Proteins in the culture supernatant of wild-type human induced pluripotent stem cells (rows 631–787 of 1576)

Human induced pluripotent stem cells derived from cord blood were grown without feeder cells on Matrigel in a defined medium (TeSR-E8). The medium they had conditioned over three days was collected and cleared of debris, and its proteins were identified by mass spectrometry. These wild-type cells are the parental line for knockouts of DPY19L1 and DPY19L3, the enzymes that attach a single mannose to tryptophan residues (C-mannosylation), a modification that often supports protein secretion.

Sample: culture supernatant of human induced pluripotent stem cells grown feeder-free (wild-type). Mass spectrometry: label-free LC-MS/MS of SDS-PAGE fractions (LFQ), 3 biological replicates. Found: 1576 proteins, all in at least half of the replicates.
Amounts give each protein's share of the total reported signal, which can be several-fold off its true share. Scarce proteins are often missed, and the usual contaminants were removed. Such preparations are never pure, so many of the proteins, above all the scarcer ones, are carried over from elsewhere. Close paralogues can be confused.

631. ETF1 (Eukaryotic peptide chain release factor subunit 1) [P62495] — 65 ppm, known location: cytoplasm
632. AARS1 (Alanine--tRNA ligase, cytoplasmic) [P49588] — 65 ppm, known location: cytoplasm and nucleus
633. ERVH48-1 (Suppressyn) [M5A8F1] — 64 ppm, found in 2 of 3, known location: secreted
634. RPL26/RPL26L1 (Large ribosomal subunit protein uL24) [P61254] — 64 ppm, known location: cytoplasm
635. SLC2A1 (Solute carrier family 2, facilitated glucose transporter member 1) [P11166] — 63 ppm, known location: cell membrane and melanosome
636. ELOC (Elongin-C) [Q15369] — 63 ppm, found in 2 of 3, known location: nucleus
637. TPP2 (Tripeptidyl-peptidase 2) [P29144] — 63 ppm, known location: cytoplasm and nucleus
638. GALNT7 (N-acetylgalactosaminyltransferase 7) [Q86SF2] — 63 ppm, known location: Golgi
639. PACSIN2 (Protein kinase C and casein kinase substrate in neurons protein 2) [Q9UNF0] — 63 ppm, known location: cytoplasm and cytoskeleton
640. SRP9 (Signal recognition particle 9 kDa protein) [P49458] — 63 ppm, found in 2 of 3, known location: cytoplasm
641. HYOU1 (Hypoxia up-regulated protein 1) [Q9Y4L1] — 63 ppm, known location: endoplasmic reticulum
642. BCAM (Basal cell adhesion molecule) [P50895] — 62 ppm, known location: cell membrane
643. PITPNB (Phosphatidylinositol transfer protein beta isoform) [P48739] — 62 ppm, known location: Golgi and endoplasmic reticulum
644. AP2B1 (AP-2 complex subunit beta) [P63010] — 62 ppm, known location: cell membrane and membrane
645. PREP (Prolyl endopeptidase) [P48147] — 62 ppm, found in 2 of 3, known location: cytoplasm
646. PRKCSH (Glucosidase 2 subunit beta) [P14314] — 61 ppm, known location: endoplasmic reticulum
647. UBE2M (NEDD8-conjugating enzyme Ubc12) [P61081] — 61 ppm
648. RPL4 (Large ribosomal subunit protein uL4) [P36578] — 61 ppm, known location: cytoplasm
649. LYPLA1 (Acyl-protein thioesterase 1) [O75608] — 61 ppm, known location: cytoplasm and cell membrane
650. CRABP2 (Cellular retinoic acid-binding protein 2) [P29373] — 61 ppm, found in 2 of 3, known location: cytoplasm and endoplasmic reticulum
651. RPL35A (Large ribosomal subunit protein eL33) [P18077] — 61 ppm, known location: cytoplasm
652. CBR1 (Carbonyl reductase [NADPH] 1) [P16152] — 61 ppm, known location: cytoplasm
653. ZNF207 (BUB3-interacting and GLEBS motif-containing protein ZNF207) [O43670] — 60 ppm, known location: nucleus and chromosome
654. SAE1 (SUMO-activating enzyme subunit 1) [Q9UBE0] — 60 ppm, known location: nucleus
655. MTPN (Myotrophin) [P58546] — 60 ppm, found in 2 of 3, known location: cytoplasm and nucleus
656. HAPLN3 (Hyaluronan and proteoglycan link protein 3) [Q96S86] — 60 ppm, known location: secreted and extracellular space
657. SNRNP200 (U5 small nuclear ribonucleoprotein 200 kDa helicase) [O75643] — 60 ppm, known location: nucleus
658. TCOF1 (Treacle protein) [Q13428] — 59 ppm, known location: nucleus and nucleolus
659. MIX23 (Protein MIX23) [Q4VC31] — 59 ppm
660. RACGAP1 (Rac GTPase-activating protein 1) [Q9H0H5] — 59 ppm, known location: nucleus and cytoplasm
661. EIF3F (Eukaryotic translation initiation factor 3 subunit F) [O00303] — 59 ppm, known location: cytoplasm
662. JPT2 (Jupiter microtubule associated homolog 2) [Q9H910] — 58 ppm, known location: cytoplasm and nucleus
663. DDAH1 (N(G),N(G)-dimethylarginine dimethylaminohydrolase 1) [O94760] — 58 ppm
664. ACTR2 (Actin-related protein 2) [P61160] — 57 ppm, known location: cytoplasm and cytoskeleton
665. MAT2A (S-adenosylmethionine synthase isoform type-2) [P31153] — 57 ppm
666. TFG (Protein TFG) [Q92734] — 57 ppm, found in 2 of 3, known location: endoplasmic reticulum
667. SSRP1 (FACT complex subunit SSRP1) [Q08945] — 57 ppm, known location: nucleus and nucleolus
668. EIF3D (Eukaryotic translation initiation factor 3 subunit D) [O15371] — 57 ppm, found in 2 of 3, known location: cytoplasm
669. GSR (Glutathione reductase, mitochondrial) [P00390] — 57 ppm, known location: mitochondrion and cytoplasm
670. TSN (Translin) [Q15631] — 57 ppm, found in 2 of 3, known location: cytoplasm and nucleus
671. HNRNPDL (Heterogeneous nuclear ribonucleoprotein D-like) [O14979] — 56 ppm, known location: nucleus and cytoplasm
672. LAP3 (Cytosol aminopeptidase) [P28838] — 56 ppm, found in 2 of 3, known location: cytoplasm
673. ADSL (Adenylosuccinate lyase) [P30566] — 56 ppm
674. RPL10 (Large ribosomal subunit protein uL16) [P27635] — 56 ppm, known location: cytoplasm
675. SLC1A5 (Neutral amino acid transporter B(0)) [Q15758] — 56 ppm, known location: cell membrane and melanosome
676. HEBP2 (Heme-binding protein 2) [Q9Y5Z4] — 55 ppm, known location: cytoplasm and mitochondrion
677. EIF3C/EIF3CL (Eukaryotic translation initiation factor 3 subunit C) [Q99613] — 55 ppm, known location: cytoplasm
678. CTNNB1 (Catenin beta-1) [P35222] — 55 ppm, found in 2 of 3, known location: cytoplasm and nucleus
679. KTN1 (Kinectin) [Q86UP2] — 55 ppm, known location: endoplasmic reticulum
680. CTNNA1 (Catenin alpha-1) [P35221] — 55 ppm, known location: cytoplasm and cytoskeleton
681. ENAH (Protein enabled homolog) [Q8N8S7] — 54 ppm, known location: cytoplasm and cytoskeleton
682. MT1X/MT1G/MT2A/… (Metallothionein-1X) [P80297] — 54 ppm
683. TXNRD1 (Thioredoxin reductase 1, cytoplasmic) [Q16881] — 54 ppm, found in 2 of 3, known location: cytoplasm and nucleus
684. SF3A1 (Splicing factor 3A subunit 1) [Q15459] — 54 ppm, known location: nucleus
685. CZIB (CXXC motif containing zinc binding protein) [Q9NWV4] — 53 ppm
686. RAB1B (Ras-related protein Rab-1B) [Q9H0U4] — 53 ppm, known location: cytoplasm and membrane
687. U2AF2 (Splicing factor U2AF 65 kDa subunit) [P26368] — 53 ppm, known location: nucleus
688. PFN2 (Profilin-2) [P35080] — 53 ppm, known location: cytoplasm and cytoskeleton
689. PTPRK (Receptor-type tyrosine-protein phosphatase kappa) [Q15262] — 53 ppm, known location: cell junction and adherens junction
690. EIF6 (Eukaryotic translation initiation factor 6) [P56537] — 52 ppm, known location: cytoplasm and nucleus
691. AP2A1 (AP-2 complex subunit alpha-1) [O95782] — 52 ppm, known location: cell membrane and membrane
692. EIF4G1 (Eukaryotic translation initiation factor 4 gamma 1) [Q04637] — 52 ppm, known location: cytoplasm and nucleus
693. RRBP1 (Ribosome-binding protein 1) [Q9P2E9] — 52 ppm, known location: endoplasmic reticulum
694. CDC42 (Cell division control protein 42 homolog) [P60953] — 52 ppm, known location: cell membrane and cytoplasm
695. UBXN7 (UBX domain-containing protein 7) [O94888] — 51 ppm, found in 2 of 3, known location: nucleus
696. UBE2G1 (Ubiquitin-conjugating enzyme E2 G1) [P62253] — 51 ppm
697. CLSTN3 (Calsyntenin-3) [Q9BQT9] — 51 ppm, known location: postsynaptic cell membrane and endoplasmic reticulum
698. CORO1C (Coronin-1C) [Q9ULV4] — 51 ppm, known location: cell membrane and cell projection
699. HGS (Hepatocyte growth factor-regulated tyrosine kinase substrate) [O14964] — 51 ppm, known location: cytoplasm and early endosome membrane
700. TBCB (Tubulin-folding cofactor B) [Q99426] — 51 ppm, known location: cytoplasm and cytoskeleton
701. PAFAH1B1 (Platelet-activating factor acetylhydrolase IB subunit beta) [P43034] — 51 ppm, known location: cytoplasm and cytoskeleton
702. SND1 (Staphylococcal nuclease domain-containing protein 1) [Q7KZF4] — 50 ppm, found in 2 of 3, known location: cytoplasm and nucleus
703. COPE (Coatomer subunit epsilon) [O14579] — 50 ppm, known location: cytoplasm and Golgi
704. ARPC4 (Actin-related protein 2/3 complex subunit 4) [P59998] — 50 ppm, known location: cytoplasm and cytoskeleton
705. USO1 (General vesicular transport factor p115) [O60763] — 50 ppm, known location: cytoplasm and cytosol
706. SNRPA1 (U2 small nuclear ribonucleoprotein A') [P09661] — 50 ppm, known location: nucleus
707. NEDD8 (Ubiquitin-like protein NEDD8) [Q15843] — 50 ppm, found in 2 of 3, known location: nucleus
708. B4DH52 (General transcription factor II-I) — 50 ppm, found in 2 of 3
709. ALPL (Alkaline phosphatase, tissue-nonspecific isozyme) [P05186] — 50 ppm, known location: cell membrane and extracellular vesicle membrane
710. PRDX5 (Peroxiredoxin-5, mitochondrial) [P30044] — 50 ppm, known location: mitochondrion and cytoplasm
711. S100A11 (Protein S100-A11) [P31949] — 50 ppm, found in 2 of 3, known location: cytoplasm and nucleus
712. DAZAP1 (DAZ-associated protein 1) [Q96EP5] — 50 ppm, known location: cytoplasm and nucleus
713. CAB39 (Calcium-binding protein 39) [Q9Y376] — 50 ppm, known location: cytoplasm
714. BZW1 (eIF5-mimic protein 2) [Q7L1Q6] — 49 ppm
715. ARMT1 (Damage-control phosphatase ARMT1) [Q9H993] — 49 ppm
716. COPZ1 (Coatomer subunit zeta-1) [P61923] — 49 ppm, found in 2 of 3, known location: cytoplasm and Golgi
717. BUB3 (Mitotic checkpoint protein BUB3) [O43684] — 49 ppm, known location: nucleus and chromosome
718. EIF2S1 (Eukaryotic translation initiation factor 2 subunit 1) [P05198] — 48 ppm, known location: cytoplasm and stress granule
719. CPE (Carboxypeptidase E) [P16870] — 48 ppm, known location: cytoplasmic vesicle and secretory vesicle
720. EIF1AX/EIF1AY (Eukaryotic translation initiation factor 1A, X-chromosomal) [P47813] — 48 ppm, known location: cytoplasm
721. RPL9 (Large ribosomal subunit protein uL6) [P32969] — 48 ppm, found in 2 of 3, known location: cytoplasm
722. GPC1 (Glypican-1) [P35052] — 48 ppm, known location: cell membrane and endosome
723. IARS1 (Isoleucine--tRNA ligase, cytoplasmic) [P41252] — 48 ppm, known location: cytoplasm and cytosol
724. CST6 (Cystatin-M) [Q15828] — 48 ppm, known location: secreted
725. RPS24 (Small ribosomal subunit protein eS24) [P62847] — 47 ppm, known location: cytoplasm and nucleus
726. CXCL12 (Stromal cell-derived factor 1) [P48061] — 47 ppm, found in 2 of 3, known location: secreted
727. CIT (Citron Rho-interacting kinase) [O14578] — 47 ppm, known location: cytoplasm
728. HSPB1 (Heat shock protein beta-1) [P04792] — 47 ppm, known location: cytoplasm and nucleus
729. LSM6 (U6 snRNA-associated Sm-like protein LSm6) [P62312] — 47 ppm, found in 2 of 3, known location: cytoplasm and nucleus
730. NES (Nestin) [P48681] — 46 ppm
731. DDAH2 (Putative hydrolase DDAH2) [O95865] — 46 ppm, known location: cytoplasm and mitochondrion
732. BOLA2 (BolA-like protein 2) [Q9H3K6] — 46 ppm, found in 2 of 3, known location: cytoplasm and nucleus
733. CKMT1A (Creatine kinase U-type, mitochondrial) [P12532] — 46 ppm, known location: mitochondrion
734. BCCIP (BRCA2 and CDKN1A-interacting protein) [Q9P287] — 46 ppm, known location: nucleus and cytoplasm
735. EIF5B (Eukaryotic translation initiation factor 5B) [O60841] — 46 ppm, known location: cytoplasm
736. PEPD (Xaa-Pro dipeptidase) [P12955] — 46 ppm, found in 2 of 3
737. HK1 (Hexokinase-1) [P19367] — 45 ppm, known location: mitochondrion and cytoplasm
738. MSH2 (DNA mismatch repair protein Msh2) [P43246] — 45 ppm, known location: nucleus and chromosome
739. RPL24 (Large ribosomal subunit protein eL24) [P83731] — 45 ppm, known location: cytoplasm
740. DNAJC8 (DnaJ homolog subfamily C member 8) [O75937] — 45 ppm, known location: nucleus
741. CRKL (Crk-like protein) [P46109] — 44 ppm
742. ITGB1 (Integrin beta-1) [P05556] — 44 ppm, known location: cell membrane and cell projection
743. PSME2 (Proteasome activator complex subunit 2) [Q9UL46] — 44 ppm
744. EIF3M (Eukaryotic translation initiation factor 3 subunit M) [Q7L2H7] — 44 ppm, known location: cytoplasm
745. CTSD (Cathepsin D) [P07339] — 43 ppm, known location: lysosome and melanosome
746. RAB2A (Ras-related protein Rab-2A) [P61019] — 43 ppm, known location: endoplasmic reticulum and melanosome
747. NPM3 (Nucleoplasmin-3) [O75607] — 43 ppm, known location: nucleus and nucleolus
748. SRSF1 (Serine/arginine-rich splicing factor 1) [Q07955] — 43 ppm, known location: cytoplasm and nucleus
749. FST (Follistatin) [P19883] — 43 ppm, known location: secreted and nucleus
750. PGRMC1 (Membrane-associated progesterone receptor component 1) [O00264] — 42 ppm, known location: microsome membrane and smooth endoplasmic reticulum membrane
751. PCBD1 (Pterin-4-alpha-carbinolamine dehydratase) [P61457] — 42 ppm, found in 2 of 3, known location: cytoplasm and nucleus
752. ACTL6A (Actin-like protein 6A) [O96019] — 42 ppm, known location: nucleus
753. QARS1 (Glutamine--tRNA ligase) [P47897] — 42 ppm, found in 2 of 3, known location: cytoplasm and cytosol
754. HSPH1 (Heat shock protein 105 kDa) [Q92598] — 42 ppm, known location: cytoplasm
755. EIF3L (Eukaryotic translation initiation factor 3 subunit L) [Q9Y262] — 42 ppm, found in 2 of 3, known location: cytoplasm
756. DDX17 (Probable ATP-dependent RNA helicase DDX17) [Q92841] — 41 ppm, known location: nucleus and nucleolus
757. COPS3 (COP9 signalosome complex subunit 3) [Q9UNS2] — 41 ppm, known location: cytoplasm and nucleus
758. AZGP1 (Zinc-alpha-2-glycoprotein) [P25311] — 41 ppm, known location: secreted
759. RPL3 (Large ribosomal subunit protein uL3) [P39023] — 41 ppm, found in 2 of 3, known location: nucleus and nucleolus
760. FH (Fumarate hydratase, mitochondrial) [P07954] — 41 ppm, known location: mitochondrion and cytoplasm
761. ADAM19 (Disintegrin and metalloproteinase domain-containing protein 19) [Q9H013] — 40 ppm, known location: membrane
762. COPS4 (COP9 signalosome complex subunit 4) [Q9BT78] — 40 ppm, found in 2 of 3, known location: cytoplasm and nucleus
763. UCHL3 (Ubiquitin carboxyl-terminal hydrolase isozyme L3) [P15374] — 40 ppm, known location: cytoplasm
764. S100A8 (Protein S100-A8) [P05109] — 40 ppm, known location: secreted and cytoplasm
765. RALA (Ras-related protein Ral-A) [P11233] — 40 ppm, known location: cell membrane and cleavage furrow
766. RTRAF (RNA transcription, translation and transport factor protein) [Q9Y224] — 40 ppm, found in 2 of 3, known location: nucleus and cytoplasm
767. COPS8 (COP9 signalosome complex subunit 8) [Q99627] — 40 ppm, found in 2 of 3, known location: cytoplasm and nucleus
768. APRT (Adenine phosphoribosyltransferase) [P07741] — 40 ppm, found in 2 of 3, known location: cytoplasm
769. RARS1 (Arginine--tRNA ligase, cytoplasmic) [P54136] — 40 ppm, known location: cytoplasm and cytosol
770. NLGN4X/NLGN4Y (Neuroligin-4, X-linked) [Q8N0W4] — 39 ppm, known location: cell membrane and postsynaptic density membrane
771. PBDC1 (Protein PBDC1) [Q9BVG4] — 39 ppm
772. POLR2H (DNA-directed RNA polymerases I, II, and III subunit RPABC3) [P52434] — 39 ppm, known location: nucleus and nucleolus
773. PFDN1 (Prefoldin subunit 1) [O60925] — 39 ppm
774. UBA2 (SUMO-activating enzyme subunit 2) [Q9UBT2] — 39 ppm, found in 2 of 3, known location: cytoplasm and nucleus
775. MTHFD1 (C-1-tetrahydrofolate synthase, cytoplasmic) [P11586] — 39 ppm, known location: cytoplasm
776. IPO7 (Importin-7) [O95373] — 39 ppm, known location: cytoplasm and nucleus
777. CD9 (CD9 antigen) [P21926] — 39 ppm, found in 2 of 3, known location: cell membrane and membrane
778. PAM (Peptidyl-glycine alpha-amidating monooxygenase) [P19021] — 39 ppm, known location: cytoplasmic vesicle and secretory vesicle membrane
779. MOB1A/MOB1B (MOB kinase activator 1A) [Q9H8S9] — 39 ppm
780. EIF2S3/EIF2S3B (Eukaryotic translation initiation factor 2 subunit 3) [P41091] — 38 ppm, found in 2 of 3, known location: cytoplasm and cytosol
781. RPL37A (Large ribosomal subunit protein eL43) [P61513] — 38 ppm, known location: cytoplasm
782. RCN1 (Reticulocalbin-1) [Q15293] — 38 ppm, known location: endoplasmic reticulum
783. NRDC (Nardilysin) [O43847] — 38 ppm, known location: mitochondrion and cell projection
784. GSS (Glutathione synthetase) [P48637] — 38 ppm, found in 2 of 3
785. EWSR1 (RNA-binding protein EWS) [Q01844] — 38 ppm, known location: nucleus and cytoplasm
786. CAPRIN1 (Caprin-1) [Q14444] — 38 ppm, known location: cytoplasm and cytoplasmic ribonucleoprotein granule
787. PFDN5 (Prefoldin subunit 5) [Q99471] — 38 ppm, found in 2 of 3, known location: nucleus and cytoplasm